## glmM – phosphoglucosamine mutase in Vibrio parahaemolyticus [NZ_MQUE01000002.1_prot_WP_025510685.1_18]

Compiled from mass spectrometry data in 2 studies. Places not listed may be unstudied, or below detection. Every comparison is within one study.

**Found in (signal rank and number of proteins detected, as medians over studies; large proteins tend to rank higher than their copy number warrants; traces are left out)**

cultured cells  no. 330 of 2200 (1 study)
biofilm  no. 370 of 1600 (1 study)

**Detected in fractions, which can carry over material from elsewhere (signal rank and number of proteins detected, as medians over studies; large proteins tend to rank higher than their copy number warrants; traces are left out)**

cultured cells, culture medium  no. 350 of 1200 (1 study)